== F7H566 (Purine nucleoside phosphorylase) in Macaca mulatta ==

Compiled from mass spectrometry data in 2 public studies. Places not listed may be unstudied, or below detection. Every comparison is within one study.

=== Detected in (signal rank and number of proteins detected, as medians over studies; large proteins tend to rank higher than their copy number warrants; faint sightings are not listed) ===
- pituitary gland [#440 of 7200 (1 study)]
- liver [#560 of 4900 (1 study)]
- lung [#750 of 6200 (1 study)]
- thyroid gland [#1800 of 5000 (1 study)]

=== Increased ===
- albumin-depleted amniotic fluid from pregnant rhesus macaques | gestation day 110 vs day 85 | 1.4× (n=7)